Title: Propanediol utilization: dehydratase, medium subunit (MSMEG_1548) in Mycolicibacterium smegmatis

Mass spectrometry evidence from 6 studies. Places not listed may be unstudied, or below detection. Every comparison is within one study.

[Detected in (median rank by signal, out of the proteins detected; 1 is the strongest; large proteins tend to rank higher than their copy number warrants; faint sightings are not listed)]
- cultured cells — no. 700 of 3200 (6 studies, 170 to 1100)

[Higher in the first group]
- riboflavin supplementation vs none — Mycolicibacterium smegmatis wild-type cells grown to mid-log phase in 7H9 medium — 1.8x (n=3)

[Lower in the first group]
- heat shock 45 °C for 3 h vs 37 °C, wild type — Mycolicibacterium smegmatis MC2 155 cultures grown in 7H9 medium — 11x (n=3)